At4g23540, ARM repeat superfamily protein, Arabidopsis thaliana

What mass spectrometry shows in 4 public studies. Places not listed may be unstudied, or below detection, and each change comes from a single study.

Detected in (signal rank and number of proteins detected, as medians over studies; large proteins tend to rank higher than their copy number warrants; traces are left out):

- whole plant  rank 3400 of 10000 (1 study)

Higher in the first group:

- phosphate vs phosphate-starved — Arabidopsis thaliana suspension cell cultures — 2.1× (n=4)

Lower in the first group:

- nitrogen starvation vs control with nitrogen — Arabidopsis thaliana Col-0 plants — 6.1× (n=4)
- nitrogen starvation vs control with nitrogen, in atg7 knockout — Arabidopsis thaliana plants — quantified only in atg7 control (n=4)
- nitrogen starvation vs control with nitrogen, in atg8 nine-gene mutant — Arabidopsis thaliana plants — 2.4× (n=4)

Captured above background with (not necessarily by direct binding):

- VRN1-FLAG line #37 IP vs IP in wild type without the transgene — anti-FLAG immunoprecipitates from crosslinked nuclei of Arabidopsis thaliana seedlings — 6.6× (n=2)